DE 22:6

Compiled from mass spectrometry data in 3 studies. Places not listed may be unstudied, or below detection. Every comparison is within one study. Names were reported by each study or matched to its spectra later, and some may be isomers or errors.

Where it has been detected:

• blood plasma (Homo sapiens) | 1 study
• heart ventricle (Mus musculus) | 1 study
• blood plasma (Mus musculus) | 1 study

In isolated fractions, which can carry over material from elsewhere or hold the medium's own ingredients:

• kidney cortex, mitochondria (Rattus norvegicus) | 1 study

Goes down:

• alkylglycerol diet vs standard chow, in non-transgenic mice [blood plasma of 26-week-old female mice]: 2x (n=11)